ABI3BP ABI family member 3 binding protein, Cavia porcellus

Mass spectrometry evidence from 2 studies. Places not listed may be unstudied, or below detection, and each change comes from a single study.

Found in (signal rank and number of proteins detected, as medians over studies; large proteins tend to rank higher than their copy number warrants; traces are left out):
- sclera [#640 of 6100 (1 study)]
- choroid [#3300 of 6700 (1 study)]

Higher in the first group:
- left ventricle free wall of guinea pig hearts; aortic constriction plus isoproterenol heart failure vs sham control: 1.4x (n=4)